== SPAC24B11.05, Uncharacterized protein C24B11.05 in Schizosaccharomyces pombe ==

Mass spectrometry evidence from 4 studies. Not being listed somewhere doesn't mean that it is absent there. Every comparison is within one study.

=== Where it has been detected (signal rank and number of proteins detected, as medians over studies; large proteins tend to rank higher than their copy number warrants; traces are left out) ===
  cultured cells: rank 710 of 2400 (2 studies, 510 to 910)

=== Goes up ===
  phosphate-free medium for 4 h vs before starvation, in Schizosaccharomyces pombe whole-cell lysates: 2.2-fold
  phosphate-free medium for 8 h vs before starvation, in Schizosaccharomyces pombe whole-cell lysates: 4.2-fold
  phosphate-free medium for 12 h vs before starvation, in Schizosaccharomyces pombe whole-cell lysates: 4-fold
  phosphate-free medium for 24 h vs before starvation, in Schizosaccharomyces pombe whole-cell lysates: 3.3-fold
  phosphate starvation for 12 h vs phosphate-replete medium, in culture medium of Schizosaccharomyces pombe cells grown in defined synthetic medium for 12 h: 3.2-fold (n=3)